Large ribosomal subunit protein uL16 (RPL10), Gallus gallus

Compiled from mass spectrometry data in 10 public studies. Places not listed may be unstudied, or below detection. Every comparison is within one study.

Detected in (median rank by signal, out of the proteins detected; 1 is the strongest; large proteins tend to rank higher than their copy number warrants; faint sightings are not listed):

midbrain  no. 73 of 5800 (1 study)
DT40 cells  no. 320 of 5100 (2 studies, 180 to 460)
upper beak epithelium  no. 200 of 1500 (1 study)
egg tooth  no. 200 of 1400 (1 study)
liver  no. 430 of 5300 (1 study)
embryonic fibroblasts  no. 320 of 2300 (1 study)
brain  no. 580 of 6300 (1 study)
breast muscle  no. 710 of 1300 (1 study)
bursa of Fabricius (Gallus gallus with Reticuloendotheliosis virus)  no. 2200 of 5600 (1 study)

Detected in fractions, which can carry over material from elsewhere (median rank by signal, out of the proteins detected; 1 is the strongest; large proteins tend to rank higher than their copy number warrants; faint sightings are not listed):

DT40 cells, chromatin  no. 210 of 4200 (1 study)

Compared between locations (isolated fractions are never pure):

Gallus gallus embryo cells; migrasomes (collagen) vs cell body: 2.2x higher (n=3)